## Os09g0362500 – Aminopeptidase M1-C, Oryza sativa

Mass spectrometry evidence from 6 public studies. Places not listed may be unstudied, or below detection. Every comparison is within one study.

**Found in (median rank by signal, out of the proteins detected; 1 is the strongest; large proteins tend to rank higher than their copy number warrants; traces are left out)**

anther: no. 160 of 1700 (1 study)
leaf (Oryza sativa with Magnaporthe oryzae): no. 610 of 2300 (1 study)
leaf: no. 1400 of 6800 (4 studies, 620 to 3500)
seedling: no. 1700 of 4200 (1 study)
seed: no. 4100 of 6000 (1 study)